**Kctd3 BTB/POZ domain-containing protein KCTD3, Mus musculus**

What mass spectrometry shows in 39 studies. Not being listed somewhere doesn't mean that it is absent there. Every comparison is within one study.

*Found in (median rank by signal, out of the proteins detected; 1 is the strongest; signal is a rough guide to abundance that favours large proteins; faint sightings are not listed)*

- full-grown oocytes: no. 1700 of 3800 (2 studies, 1700 to 1800)
- oocytes: no. 1900 of 3700 (3 studies, 800 to 3900)
- late 1-cell embryo: no. 2400 of 5200 (2 studies, 2100 to 2800)
- MIN6 cells: no. 3100 of 8300 (1 study)
- MII oocytes: no. 2500 of 5200 (2 studies, 2100 to 2900)
- T-cell blasts: no. 2400 of 4100 (1 study)
- late 2-cell embryo: no. 2600 of 5200 (2 studies, 2200 to 3100)
- adipose tissue: no. 3400 of 6500 (1 study)
- cortico-hippocampal neurons: no. 2600 of 3800 (1 study)
- dorsal root ganglion: no. 4000 of 8800 (2 studies, 3700 to 4300)
- mini-oocytes: no. 3400 of 6000 (1 study)
- striatum: no. 4200 of 8800 (1 study)
- hippocampus: no. 3500 of 5900 (2 studies, 2700 to 4400)
- Hepa 1-6 cells: no. 4200 of 7800 (1 study)
- brain: no. 4800 of 9400 (3 studies, 4000 to 5500)
- cerebral cortex: no. 4600 of 7800 (2 studies, 4600 to 4700)
- lung fibroblasts: no. 4800 of 7100 (1 study)
- embryonic fibroblasts: no. 5000 of 7700 (1 study)
- colon epithelial cells: no. 5100 of 7700 (1 study)
- somites: no. 5100 of 7800 (1 study)
- posterior presomitic mesoderm: no. 5300 of 7800 (1 study)
- thalamus: no. 5700 of 8800 (1 study)
- hepatoma cells: no. 5900 of 8600 (1 study)
- primary neurons: no. 6100 of 9200 (1 study)
- liver: no. 7400 of 11000 (1 study)

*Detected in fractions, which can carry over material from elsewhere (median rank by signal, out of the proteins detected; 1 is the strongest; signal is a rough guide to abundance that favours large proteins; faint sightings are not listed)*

- T-cell blasts, T-cell immunological synaptosomes: no. 970 of 3300 (1 study)
- gonadal white adipocytes, culture medium: no. 1700 of 6900 (1 study)

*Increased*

- EpCAM+ colonic epithelial cells sorted from distal colon of C57BL/6 mice; wild-type C. rodentium-attached cells (6 dpi) vs uninfected: 1.4-fold (n=3)
- EpCAM+ colonic epithelial cells sorted from distal colon of C57BL/6 mice; CRM12 C. rodentium-attached cells (6 dpi) vs uninfected: 1.4-fold (n=3)
- mouse embryonic stem cells (E14TG2a) differentiated towards epiblast-like cells; 48 h of epiblast-like cell induction vs untreated: 2.4-fold (n=4)
- mouse embryonic stem cells (E14TG2a) differentiated towards epiblast-like cells; 72 h of epiblast-like cell induction vs untreated: 2-fold (n=4)
- oocytes isolated from mouse ovaries; postnatal day 5 vs day 2: 1.9-fold (n=6)
- oocytes isolated from mouse ovaries; postnatal day 15 vs day 10: 2.3-fold (n=6)

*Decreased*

- mouse oocytes and preimplantation embryos; 8-cell embryo vs 4-cell embryo: 1.8-fold (n=3)
- blastocysts from C57BL/6J female x PWK/PhJ male mice, cultured in vitro from 8-cell embryos vs full-grown oocytes of C57BL/6J female mice; blastocyst vs full-grown oocyte: quantified only in Full-grown oocyte (n=2)
- liver of male C57BL/6 mice; CCl4 vs olive oil control: 1.7-fold (n=3)
- oocyte-like cells (mini-oocytes) induced in culture from mouse embryonic stem cells vs fully grown oocytes collected from ovaries of mice; 4F mini-oocytes (day 21) vs in vivo fully grown oocytes: 4-fold (n=3)
- oocyte-like cells (mini-oocytes) induced in culture from mouse embryonic stem cells vs fully grown oocytes collected from ovaries of mice; 8F mini-oocytes (day 21) vs in vivo fully grown oocytes: 5.9-fold (n=3)
- sorted male germ cells from mouse testis; early diplotene vs late pachytene spermatocytes: quantified only in Late pachytene (n=3)

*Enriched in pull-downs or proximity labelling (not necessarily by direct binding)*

- co-immunoprecipitates from cultured mouse hippocampal neurons (DIV 20); alpha-adducin pull-down vs control IgG: quantified only in adducin bait (n=2)

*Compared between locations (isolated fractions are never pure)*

- extracellular vesicles from mouse 4T1 breast cancer cells; MoVes vs small EVs: 1.8-fold higher (n=3)
- Mus musculus T-cell blasts; TIS vs parental cell lysate: 6.3-fold higher (n=3)
- Mus musculus T-cell blasts; exosomes vs parental cell lysate: quantified only in CD8 exosomes (n=3)
- Mus musculus T-cell blasts; CD8+ vs CD4+ T-cell blast lysate: quantified only in CD4 T cells (n=3)

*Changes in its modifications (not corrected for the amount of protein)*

- S665 phosphorylation (Q8BFX3): cortex of 4-6 week-old mice; TrkC D240A;D242A knock-in vs wild type: 1.4-fold higher (n=4)
- S680 phosphorylation (Q8BFX3): ULK1/ULK2 double knockout mouse embryonic fibroblasts; human ULK1 re-expression vs vector control, both starved in HBSS: 2.9-fold higher (n=5)
- S800 phosphorylation (Q8BFX3): cultured hippocampal neurons from mouse embryos (DIV21); high KCl (56 mM, 5 min) vs low KCl (5.6 mM, 5 min): 2.1-fold lower (n=4)